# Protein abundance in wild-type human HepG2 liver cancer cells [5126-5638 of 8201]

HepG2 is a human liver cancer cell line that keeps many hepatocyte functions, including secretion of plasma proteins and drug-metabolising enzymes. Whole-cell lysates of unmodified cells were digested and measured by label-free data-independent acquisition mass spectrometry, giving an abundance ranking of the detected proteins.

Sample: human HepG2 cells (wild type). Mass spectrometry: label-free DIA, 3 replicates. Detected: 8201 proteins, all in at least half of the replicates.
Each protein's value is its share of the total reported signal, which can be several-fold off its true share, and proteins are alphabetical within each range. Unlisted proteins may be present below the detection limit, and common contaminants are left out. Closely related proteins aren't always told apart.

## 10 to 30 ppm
Gene	Name
A0A087WZ62	Mannosyltransferase
ABCC3	ATP-binding cassette sub-family C member 3
ACOX2	Peroxisomal acyl-coenzyme A oxidase 2
ACTR5	Actin-related protein 5
ACTR8	Actin-related protein 8
ALG10/ALG10B	Dol-P-Glc:Glc(2)Man(9)GlcNAc(2)-PP-Dol alpha-1,2-glucosyltransferase
ANAPC2	Anaphase-promoting complex subunit 2
AP1S2	AP-1 complex subunit sigma-2
APTX	Aprataxin
ARFRP1	ADP-ribosylation factor-related protein 1
AS3MT	Arsenite methyltransferase
ASB3	Ankyrin repeat and SOCS box protein 3
ATF6	Cyclic AMP-dependent transcription factor ATF-6 alpha
ATP2C1	Calcium-transporting ATPase type 2C member 1
AVL9	Late secretory pathway protein AVL9 homolog
B3GAT3	Galactosylgalactosylxylosylprotein 3-beta-glucuronosyltransferase 3
B3GLCT	Beta-1,3-glucosyltransferase
BAIAP2L1	BAR/IMD domain-containing adapter protein 2-like 1
BOK	Bcl-2-related ovarian killer protein
BOLA3	BolA-like protein 3
BORCS7	BLOC-1-related complex subunit 7
BTD	Biotinidase
BTRC	F-box/WD repeat-containing protein 1A
CARNMT1	Carnosine N-methyltransferase
CCDC9	Coiled-coil domain-containing protein 9
CCN1	CCN family member 1
CCNL1	Cyclin-L1
CCNT2	Cyclin-T2
CD55	Complement decay-accelerating factor
CDCA5	Sororin
CEP20	Centrosomal protein 20
CERS5	Ceramide synthase 5
CHAMP1	Chromosome alignment-maintaining phosphoprotein 1
CHD1	Chromodomain-helicase-DNA-binding protein 1
CHEK1	Serine/threonine-protein kinase Chk1
CIB1	Calcium and integrin-binding protein 1
CLASRP	CLK4-associating serine/arginine rich protein
CLCC1	Chloride channel CLIC-like protein 1
COMMD10	COMM domain-containing protein 10
CRYZL1	Quinone oxidoreductase-like protein 1
CTDNEP1	CTD nuclear envelope phosphatase 1
CTDP1	RNA polymerase II subunit A C-terminal domain phosphatase
CTTNBP2NL	CTTNBP2 N-terminal-like protein
CYP1A1	Cytochrome P450 1A1
DAPK3	Death-associated protein kinase 3
DDHD2	Triacylglycerol hydrolase DDHD2
DDO	D-aspartate oxidase
DDX11	ATP-dependent DNA helicase DDX11
DDX51	ATP-dependent RNA helicase DDX51
DHDDS	Dehydrodolichyl diphosphate synthase complex subunit DHDDS
DHX40	Probable ATP-dependent RNA helicase DHX40
DMXL1	DmX-like protein 1
DNAJC1	DnaJ homolog subfamily C member 1
DPH1	2-(3-amino-3-carboxypropyl)histidine synthase subunit 1
DUSP11	RNA/RNP complex-1-interacting phosphatase
EHD3	EH domain-containing protein 3
ENDOG	Endonuclease G, mitochondrial
ENPP3	Ectonucleotide pyrophosphatase/phosphodiesterase family member 3
EPS8L3	Epidermal growth factor receptor kinase substrate 8-like protein 3
ERCC5	DNA excision repair protein ERCC-5
FAIM	Fas apoptotic inhibitory molecule 1
FAM135A	Protein FAM135A
FAM210A	Protein FAM210A
FAM83D	Protein FAM83D
FAM98C	Protein FAM98C
FBXO30	F-box only protein 30
FGD4	FYVE, RhoGEF and PH domain-containing protein 4
FHIP1B	FHF complex subunit HOOK-interacting protein 1B
FHL3	Four and a half LIM domains protein 3
FOXP1	Forkhead box P1
FSAF1	40S small subunit processome assembly factor 1
GALK2	N-acetylgalactosamine kinase
GATAD2B	Transcriptional repressor p66-beta
GBA2	Non-lysosomal glucosylceramidase
GFM2	Ribosome-releasing factor 2, mitochondrial
GLYCTK	Glycerate kinase
GNAQ	Guanine nucleotide-binding protein G(q) subunit alpha
GOLGA5	Golgin subfamily A member 5
GOLGA7	Golgin subfamily A member 7
GPATCH11	G patch domain-containing protein 11
GPN3	GPN-loop GTPase 3
GRB7	Growth factor receptor-bound protein 7
GTF2A1	Transcription initiation factor IIA subunit 1
GTF2A2	Transcription initiation factor IIA subunit 2
GTF2E1	General transcription factor IIE subunit 1
HABP4	Intracellular hyaluronan-binding protein 4
HIRIP3	HIRA-interacting protein 3
HMMR	Hyaluronan mediated motility receptor
HPF1	Histone PARylation factor 1
IFNGR1	Interferon gamma receptor 1
IKBKG	NF-kappa-B essential modulator
IL1RAP	Interleukin-1 receptor accessory protein
IL1RN	Interleukin-1 receptor antagonist protein
INO80	Chromatin-remodeling ATPase INO80
INTS4	Integrator complex subunit 4
ISCA1	Iron-sulfur cluster assembly 1 homolog, mitochondrial
ISY1	Pre-mRNA-splicing factor ISY1 homolog
KIAA1143	Uncharacterized protein KIAA1143
KIZ	Centrosomal protein kizuna
KMT2C	Histone-lysine N-methyltransferase 2C
LIME1	Lck-interacting transmembrane adapter 1
MALSU1	Mitochondrial assembly of ribosomal large subunit protein 1
MAP2K5	Dual specificity mitogen-activated protein kinase kinase 5
MAPK13	Mitogen-activated protein kinase 13
MAX	Protein max
MBD1	Methyl-CpG-binding domain protein 1
MBLAC1	Metallo-beta-lactamase domain-containing protein 1
MCM3AP	Germinal-center associated nuclear protein
MED15	Mediator of RNA polymerase II transcription subunit 15
MED16	Mediator of RNA polymerase II transcription subunit 16
MED27	Mediator of RNA polymerase II transcription subunit 27
METTL21A	Protein N-lysine methyltransferase METTL21A
METTL9	Protein-L-histidine N-pros-methyltransferase
MLF2	Myeloid leukemia factor 2
MNAT1	CDK-activating kinase assembly factor MAT1
MRS2	Magnesium transporter MRS2 homolog, mitochondrial
MSTO1	Protein misato homolog 1
MTERF4	Transcription termination factor 4, mitochondrial
NAA40	N-alpha-acetyltransferase 40
NAAA	N-acylethanolamine-hydrolyzing acid amidase
NCOR2	Nuclear receptor corepressor 2
NFATC2IP	NFATC2-interacting protein
NFXL1	NF-X1-type zinc finger protein NFXL1
NGEF	Ephexin-1
NIPBL	Nipped-B-like protein
NMNAT1	Nicotinamide/nicotinic acid mononucleotide adenylyltransferase 1
NOM1	Nucleolar MIF4G domain-containing protein 1
NSD2	Histone-lysine N-methyltransferase NSD2
NSUN6	tRNA (cytosine(72)-C(5))-methyltransferase NSUN6
NUDT16	U8 snoRNA-decapping enzyme
OGFOD3	2-oxoglutarate and iron-dependent oxygenase domain-containing protein 3
OSMR	Oncostatin-M-specific receptor subunit beta
PACS1	Phosphofurin acidic cluster sorting protein 1
PAPOLG	Poly(A) polymerase gamma
PARG	Poly(ADP-ribose) glycohydrolase
PDE3B	cGMP-inhibited 3',5'-cyclic phosphodiesterase 3B
PDE6D	Retinal rod rhodopsin-sensitive cGMP 3',5'-cyclic phosphodiesterase subunit delta
PDRG1	p53 and DNA damage-regulated protein 1
PDSS2	All trans-polyprenyl-diphosphate synthase PDSS2
PET100	Protein PET100 homolog, mitochondrial
PEX5	Peroxisomal targeting signal 1 receptor
PLCD1	1-phosphatidylinositol 4,5-bisphosphate phosphodiesterase delta-1
PLD6	Mitochondrial cardiolipin hydrolase
POLA1	DNA polymerase alpha catalytic subunit
POLR1F	DNA-directed RNA polymerase I subunit RPA43
POMK	Protein O-mannose kinase
POU2F1	POU domain, class 2, transcription factor 1
PPP2R5A	Serine/threonine-protein phosphatase 2A 56 kDa regulatory subunit alpha isoform
PPP3R1	Calcineurin subunit B type 1
PPP6R1	Serine/threonine-protein phosphatase 6 regulatory subunit 1
PPTC7	Protein phosphatase PTC7 homolog
PRKAB1	5'-AMP-activated protein kinase subunit beta-1
PROS1	Vitamin K-dependent protein S
PROSER2	Proline and serine-rich protein 2
PRRC2B	Protein PRRC2B
PSEN1	Presenilin-1
PSMG4	Proteasome assembly chaperone 4
PTP4A2	Protein tyrosine phosphatase type IVA 2
PUS7L	Pseudouridylate synthase PUS7L
PXN	Paxillin
RAB17	Ras-related protein Rab-17
RAB8B	Ras-related protein Rab-8B
RFX1	MHC class II regulatory factor RFX1
RFX3	Transcription factor RFX3
RGP1	RAB6A-GEF complex partner protein 2
RIN1	Ras and Rab interactor 1
RREB1	Ras-responsive element-binding protein 1
RRN3	RNA polymerase I-specific transcription initiation factor RRN3
RSF1	Remodeling and spacing factor 1
RXRB	Retinoic acid receptor RXR-beta
SAP130	Histone deacetylase complex subunit SAP130
SELENOF	Selenoprotein F
SH3GLB2	Endophilin-B2
SH3KBP1	SH3 domain-containing kinase-binding protein 1
SHROOM2	Protein Shroom2
SIRT1	NAD-dependent protein deacetylase sirtuin-1
SKP2	S-phase kinase-associated protein 2
SMIM26	Small integral membrane protein 26
SNIP1	Smad nuclear-interacting protein 1
SNX17	Sorting nexin-17
SPAST	Spastin
SPATS2	Spermatogenesis-associated serine-rich protein 2
SPC24	Kinetochore protein Spc24
SPG7	Mitochondrial inner membrane m-AAA protease component paraplegin
SPPL2A	Signal peptide peptidase-like 2A
SPRYD7	SPRY domain-containing protein 7
SPTY2D1	Protein SPT2 homolog
STX3	Syntaxin-3
SUGCT	Succinyl-CoA:glutarate CoA-transferase
SUSD2	Sushi domain-containing protein 2
TARS3	Threonine--tRNA ligase 2, cytoplasmic
TBC1D22A	TBC1 domain family member 22A
TBC1D22B	TBC1 domain family member 22B
TBP	TATA-box-binding protein
THADA	tRNA (32-2'-O)-methyltransferase regulator THADA
TIMMDC1	Complex I assembly factor TIMMDC1, mitochondrial
TIMP1	Metalloproteinase inhibitor 1
TLCD4	TLC domain-containing protein 4
TMEM129	E3 ubiquitin-protein ligase TM129
TMEM160	Transmembrane protein 160
TMEM38B	Trimeric intracellular cation channel type B
TMEM41B	Transmembrane protein 41B
TNFRSF10B	Tumor necrosis factor receptor superfamily member 10B
TRIM4	E3 ubiquitin-protein ligase TRIM4
TRMT2A	tRNA (uracil-5-)-methyltransferase homolog A
TRUB2	Pseudouridylate synthase TRUB2, mitochondrial
TSPAN3	Tetraspanin-3
TSTD2	Thiosulfate sulfurtransferase/rhodanese-like domain-containing protein 2
TUT7	Terminal uridylyltransferase 7
UBA52	Ubiquitin-ribosomal protein eL40 fusion protein
UBE2L6	Ubiquitin/ISG15-conjugating enzyme E2 L6
UNC13D	Protein unc-13 homolog D
UPF3B	Regulator of nonsense transcripts 3B
VEZT	Vezatin
VIPAS39	Spermatogenesis-defective protein 39 homolog
VPS37C	Vacuolar protein sorting-associated protein 37C
VPS39	Vam6/Vps39-like protein
VPS72	Vacuolar protein sorting-associated protein 72 homolog
WAPL	Wings apart-like protein homolog
WASH3P/WASH2P	Putative WAS protein family homolog 3
WDR45	WD repeat domain phosphoinositide-interacting protein 4
XRCC4	DNA repair protein XRCC4
XRN1	5'-3' exoribonuclease 1
ZC3HAV1L	Zinc finger CCCH-type antiviral protein 1-like
ZFYVE19	Abscission/NoCut checkpoint regulator
ZNF217	Zinc finger protein 217
ZNF346	Zinc finger protein 346

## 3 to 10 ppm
Symbol	Protein name
A0A1W2PQ13	Major facilitator superfamily domain containing 14A
ACTC1	Actin alpha cardiac muscle 1
ACTR6	Actin-related protein 6
ADGRG6	Adhesion G-protein coupled receptor G6
ADO	2-aminoethanethiol dioxygenase
AFMID	Kynurenine formamidase
AGR2	Anterior gradient protein 2 homolog
ALG6	Dolichyl pyrophosphate Man9GlcNAc2 alpha-1,3-glucosyltransferase
ANKRD46	Ankyrin repeat domain-containing protein 46
ANKS1A	Ankyrin repeat and SAM domain-containing protein 1A
AP1S3	AP-1 complex subunit sigma-3
APOL1	Apolipoprotein L1
ARHGAP26	Rho GTPase-activating protein 26
ARHGEF12	Rho guanine nucleotide exchange factor 12
ARIH1	E3 ubiquitin-protein ligase ARIH1
ATG12	Ubiquitin-like protein ATG12
ATG2A	Autophagy-related protein 2 homolog A
ATR	Serine/threonine-protein kinase ATR
BAG5	BAG family molecular chaperone regulator 5
BCAS3	BCAS3 microtubule associated cell migration factor
BCOR	BCL-6 corepressor
BRD1	Bromodomain-containing protein 1
BRIP1	Fanconi anemia group J protein
BSDC1	BSD domain-containing protein 1
C1orf198	Uncharacterized protein C1orf198
C2	Complement C2
CABIN1	Calcineurin-binding protein cabin-1
CASP4	Caspase-4
CBX4	E3 SUMO-protein ligase CBX4
CCNYL1	Cyclin-Y-like protein 1
CD109	CD109 antigen
CD99	CD99 antigen
CDAN1	Codanin-1
CDK8	Cyclin-dependent kinase 8
CENPB	Major centromere autoantigen B
CEP250	Centrosome-associated protein CEP250
CHADL	Chondroadherin-like protein
CHCHD6	MICOS complex subunit MIC25
CHPF	Chondroitin sulfate synthase 2
CHUK	Inhibitor of nuclear factor kappa-B kinase subunit alpha
CLCN2	Chloride channel protein 2
CLN5	Bis(monoacylglycero)phosphate synthase CLN5
COX7C	Cytochrome c oxidase subunit 7C, mitochondrial
CRELD2	Protein disulfide isomerase CRELD2
CRIPT	Cysteine-rich PDZ-binding protein
CRYBG3	Very large A-kinase anchor protein
CSNK1G3	Casein kinase I isoform gamma-3
DCAF6	DDB1- and CUL4-associated factor 6
DCUN1D3	DCN1-like protein 3
DDAH2	Putative hydrolase DDAH2
DEGS1	Sphingolipid delta(4)-desaturase DES1
DHRS13	Dehydrogenase/reductase SDR family member 13
DHRSX	Polyprenol dehydrogenase
DIXDC1	Dixin
DLGAP5	Disks large-associated protein 5
DOCK1	Dedicator of cytokinesis protein 1
DROSHA	Ribonuclease 3
DSC2	Desmocollin-2
DSN1	Kinetochore-associated protein DSN1 homolog
DUS4L-BCAP29	tRNA-dihydrouridine(20a/20b) synthase [NAD(P)+]-like
DVL2	Segment polarity protein dishevelled homolog DVL-2
EAPP	E2F-associated phosphoprotein
EEF2KMT	Protein-lysine N-methyltransferase EEF2KMT
ELOVL7	Very long chain fatty acid elongase 7
EPM2A	Laforin
ERCC4	DNA repair endonuclease XPF
ETFDH	Electron transfer flavoprotein-ubiquinone oxidoreductase, mitochondrial
EVPL	Envoplakin
EXOG	Nuclease EXOG, mitochondrial
EYA3	Protein phosphatase EYA3
F13A1	Coagulation factor XIII A chain
FAM111B	Serine protease FAM111B
FAS	Tumor necrosis factor receptor superfamily member 6
FBXW11	F-box/WD repeat-containing protein 11
FCHSD2	F-BAR and double SH3 domains protein 2
FIBP	Acidic fibroblast growth factor intracellular-binding protein
FNBP1	Formin-binding protein 1
FUNDC2	FUN14 domain-containing protein 2
FXYD2	Sodium/potassium-transporting ATPase subunit gamma
GDPD1	Lysophospholipase D GDPD1
GEMIN6	Gem-associated protein 6
GM2A	Ganglioside GM2 activator
GNA12	Guanine nucleotide-binding protein subunit alpha-12
GNAZ	Guanine nucleotide-binding protein G(z) subunit alpha
GOLGA3	Golgin subfamily A member 3
GOLPH3L	Golgi phosphoprotein 3-like
GPATCH4	G patch domain-containing protein 4
GPATCH8	G patch domain-containing protein 8
GPX1	Glutathione peroxidase 1
GSE1	Genetic suppressor element 1
GSTCD	Glutathione S-transferase C-terminal domain-containing protein
GTF2H1	General transcription factor IIH subunit 1
GTPBP3	5-taurinomethyluridine-[tRNA] synthase subunit GTPB3, mitochondrial
HIP1	Huntingtin-interacting protein 1
HJURP	Holliday junction recognition protein
HOOK2	Protein Hook homolog 2
ID1	DNA-binding protein inhibitor ID-1
IL17RB	Interleukin-17 receptor B
INPP5D	Phosphatidylinositol 3,4,5-trisphosphate 5-phosphatase 1
INTS6	Integrator complex subunit 6
ITPRID2	Protein ITPRID2
JAK3	Tyrosine-protein kinase JAK3
JMJD1C	Probable JmjC domain-containing histone demethylation protein 2C
JUN	Transcription factor Jun
KANK4	KN motif and ankyrin repeat domain-containing protein 4
KAT6A	Histone acetyltransferase KAT6A
KATNB1	Katanin p80 WD40 repeat-containing subunit B1
KDM1B	Lysine-specific histone demethylase 2
KIAA0930	Uncharacterized protein KIAA0930
KIF13A	Kinesin-like protein KIF13A
KIF1C	Kinesin-like protein KIF1C
KIF20A	Kinesin-like protein KIF20A
KLF16	Krueppel-like factor 16
KLHDC2	Kelch domain-containing protein 2
KLHL22	Kelch-like protein 22
KMT2A	Histone-lysine N-methyltransferase 2A
KMT2B	Histone-lysine N-methyltransferase 2B
LARP1B	La ribonucleoprotein 1B
LGR4	Leucine-rich repeat-containing G-protein coupled receptor 4
LPCAT2	Lysophosphatidylcholine acyltransferase 2
LPGAT1	Acyl-CoA:lysophosphatidylglycerol acyltransferase 1
LRCH1	Leucine-rich repeat and calponin homology domain-containing protein 1
LZTR1	Leucine-zipper-like transcriptional regulator 1
MAD2L1BP	MAD2L1-binding protein
MAN2C1	Alpha-mannosidase 2C1
MAP4K3	Mitogen-activated protein kinase kinase kinase kinase 3
MAPK7	Mitogen-activated protein kinase 7
MAPK9	Mitogen-activated protein kinase 9
MATN3	Matrilin-3
MBLAC2	Acyl-coenzyme A thioesterase MBLAC2
MBOAT7	Membrane-bound acylglycerophosphatidylinositol O-acyltransferase MBOAT7
MCL1	Induced myeloid leukemia cell differentiation protein Mcl-1
MEAF6	Chromatin modification-related protein MEAF6
MED6	Mediator of RNA polymerase II transcription subunit 6
METTL16	RNA N(6)-adenosine-methyltransferase METTL16
MFGE8	Lactadherin
MFSD9	Major facilitator superfamily domain-containing protein 9
MGAT4A	Alpha-1,3-mannosyl-glycoprotein 4-beta-N-acetylglucosaminyltransferase A
MIER1	Mesoderm induction early response protein 1
MIOS	GATOR2 complex protein MIOS
MITD1	MIT domain-containing protein 1
MMP15	Matrix metalloproteinase-15
MOCS2	Molybdopterin synthase catalytic subunit
MPRIP	Myosin phosphatase Rho-interacting protein
MTMR2	Phosphatidylinositol-3,5-bisphosphate 3-phosphatase MTMR2
MTRR	Methionine synthase reductase
MTUS1	Microtubule-associated tumor suppressor 1
MXRA7	Matrix-remodeling-associated protein 7
NAV2	Neuron navigator 2
NAXD	ATP-dependent (S)-NAD(P)H-hydrate dehydratase
NFAT5	Nuclear factor of activated T-cells 5
NFRKB	Nuclear factor related to kappa-B-binding protein
NHSL1	NHS-like protein 1
NKD1	Protein naked cuticle homolog 1
NKIRAS2	NF-kappa-B inhibitor-interacting Ras-like protein 2
NME3	Nucleoside diphosphate kinase 3
NOS1AP	Carboxyl-terminal PDZ ligand of neuronal nitric oxide synthase protein
NPHP4	Nephrocystin-4
NR2C2AP	Nuclear receptor 2C2-associated protein
NT5C3B	7-methylguanosine phosphate-specific 5'-nucleotidase
NTHL1	Endonuclease III-like protein 1
NUDT19	Acyl-coenzyme A diphosphatase NUDT19
NUSAP1	Nucleolar and spindle-associated protein 1
OGA	Protein O-GlcNAcase
OSTM1	Osteopetrosis-associated transmembrane protein 1
OTUD5	OTU domain-containing protein 5
PAN3	PAN2-PAN3 deadenylation complex subunit PAN3
PARS2	Probable proline--tRNA ligase, mitochondrial
PBX2	Pre-B-cell leukemia transcription factor 2
PDCD2L	Programmed cell death protein 2-like
PHF20	PHD finger protein 20
PIP5K1A	Phosphatidylinositol-4-phosphate 5-kinase type 1 alpha
POC1A	POC1 centriolar protein homolog A
POLA2	DNA polymerase alpha subunit B
POLB	DNA polymerase beta
POLG2	DNA polymerase subunit gamma-2
POLR2M	DNA-directed RNA polymerase II subunit GRINL1A
POLR3K	DNA-directed RNA polymerase III subunit RPC10
PPP1R3D	Protein phosphatase 1 regulatory subunit 3D
PPP2R2D	Serine/threonine-protein phosphatase 2A 55 kDa regulatory subunit B delta isoform
PREPL	Prolyl endopeptidase-like
PRKAA2	5'-AMP-activated protein kinase catalytic subunit alpha-2
PRODH2	Hydroxyproline dehydrogenase
PSMB9	Proteasome subunit beta type-9
PXMP2	Peroxisomal membrane protein 2
PYCR3	Pyrroline-5-carboxylate reductase 3
RASSF4	Ras association domain-containing protein 4
RBIS	Ribosomal biogenesis factor
RBPJ	Recombining binding protein suppressor of hairless
RCE1	CAAX prenyl protease 2
RFNG	Beta-1,3-N-acetylglucosaminyltransferase radical fringe
RGPD8	RANBP2-like and GRIP domain-containing protein 8
RHBDD2	Rhomboid domain-containing protein 2
RIGI	Antiviral innate immune response receptor RIG-I
RINT1	RAD50-interacting protein 1
RIOK3	Serine/threonine-protein kinase RIO3
RNASEH1	Ribonuclease H1
RNF113A	E3 ubiquitin-protein ligase RNF113A
RNF7	RING-box protein 2
RPAIN	RPA-interacting protein
RPUSD4	Pseudouridylate synthase RPUSD4, mitochondrial
RSPRY1	RING finger and SPRY domain-containing protein 1
S100A4	Protein S100-A4
SAT2	Thialysine N-epsilon-acetyltransferase
SCFD2	Sec1 family domain-containing protein 2
SDE2	Splicing regulator SDE2
SEMA4C	Semaphorin-4C
SETD1B	Histone-lysine N-methyltransferase SETD1B
SGK3	Serine/threonine-protein kinase Sgk3
SGTB	Small glutamine-rich tetratricopeptide repeat-containing protein beta
SH2D4A	SH2 domain-containing protein 4A
SHCBP1	SHC SH2 domain-binding protein 1
SIRT2	NAD-dependent protein deacetylase sirtuin-2
SLC25A33	Solute carrier family 25 member 33
SLC25A42	Mitochondrial coenzyme A transporter SLC25A42
SLC35C1	GDP-fucose transporter 1
SLC35E1	Solute carrier family 35 member E1
SLC35F6	Solute carrier family 35 member F6
SLC38A10	Solute carrier family 38 member 10
SLC43A1	Large neutral amino acids transporter small subunit 3
SLC6A14	Sodium- and chloride-dependent neutral and basic amino acid transporter B(0+)
SMG6	Telomerase-binding protein EST1A
SMLR1	Small leucine-rich protein 1
SOX12	Transcription factor SOX-12
SPEN	Msx2-interacting protein
SPG21	Maspardin
SPIN1	Spindlin-1
SPIRE1	Protein spire homolog 1
SPTLC3	Serine palmitoyltransferase 3
SSX2IP	Afadin- and alpha-actinin-binding protein
STAU2	Double-stranded RNA-binding protein Staufen homolog 2
STBD1	Starch-binding domain-containing protein 1
STK25	Serine/threonine-protein kinase 25
STX16	Syntaxin 16
STX17	Syntaxin-17
STX6	Syntaxin-6
SUDS3	Sin3 histone deacetylase corepressor complex component SDS3
SYF2	Pre-mRNA-splicing factor SYF2
TAF6	Transcription initiation factor TFIID subunit 6
TASOR	Protein TASOR
TAX1BP1	Tax1-binding protein 1
TBC1D5	TBC1 domain family member 5
TBC1D8B	TBC1 domain family member 8B
TBX3	T-box transcription factor TBX3
TERF2	Telomeric repeat-binding factor 2
THG1L	Probable tRNA(His) guanylyltransferase
TIMELESS	Protein timeless homolog
TIMM29	Mitochondrial import inner membrane translocase subunit Tim29
TMEM102	Transmembrane protein 102
TMEM63B	Mechanosensitive cation channel TMEM63B
TMEM9	Proton-transporting V-type ATPase complex assembly regulator TMEM9
TMPPE	Transmembrane protein with metallophosphoesterase domain
TOP3A	DNA topoisomerase 3-alpha
TOX4	TOX high mobility group box family member 4
TRAPPC11	Trafficking protein particle complex subunit 11
TRAPPC2/TRAPPC2B	Trafficking protein particle complex subunit 2
TRIM15	E3 ubiquitin-protein ligase TRIM15
TRIM44	Tripartite motif-containing protein 44
TRMT61B	tRNA (adenine(58)-N(1))-methyltransferase, mitochondrial
TSR3	18S rRNA aminocarboxypropyltransferase
TTPAL	Alpha-tocopherol transfer protein-like
TUBGCP6	Gamma-tubulin complex component 6
TXNL4B	Thioredoxin-like protein 4B
TYRO3	Tyrosine-protein kinase receptor TYRO3
TYW3	tRNA wybutosine-synthesizing protein 3 homolog
UBD	Ubiquitin D
UBXN8	UBX domain-containing protein 8
UHRF2	E3 ubiquitin-protein ligase UHRF2
UNC93B1	Protein unc-93 homolog B1
USE1	Vesicle transport protein USE1
USP28	Ubiquitin carboxyl-terminal hydrolase 28
VWA1	von Willebrand factor A domain-containing protein 1
WDR62	WD repeat-containing protein 62
WDR81	WD repeat-containing protein 81
WWC2	Protein WWC2
YIF1B	Protein YIF1B
ZC3H4	Zinc finger CCCH domain-containing protein 4
ZFAND5	AN1-type zinc finger protein 5
ZFAND6	AN1-type zinc finger protein 6
ZFYVE27	Protrudin
ZHX2	Zinc fingers and homeoboxes protein 2
ZMAT2	Zinc finger matrin-type protein 2
ZMIZ1	Zinc finger MIZ domain-containing protein 1
ZNF24	Zinc finger protein 24
ZNF579	Zinc finger protein 579
ZZEF1	Zinc finger ZZ-type and EF-hand domain-containing protein 1